# yajC (Preprotein translocase, YajC subunit), Pseudomonas putida

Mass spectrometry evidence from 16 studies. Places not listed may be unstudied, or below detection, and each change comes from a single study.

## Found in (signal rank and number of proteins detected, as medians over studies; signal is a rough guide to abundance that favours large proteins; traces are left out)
cultured cells [#460 of 2000 (15 studies, middle half 430 to 580)]

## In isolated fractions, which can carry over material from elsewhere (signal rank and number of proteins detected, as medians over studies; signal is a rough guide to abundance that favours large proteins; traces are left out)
cultured cells, membranes [#380 of 2400 (1 study)]

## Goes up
isoprenol vs no isoprenol — Pseudomonas putida KT2440 strain HGL0638 cultured in M9 glucose medium — 1.7-fold (n=3)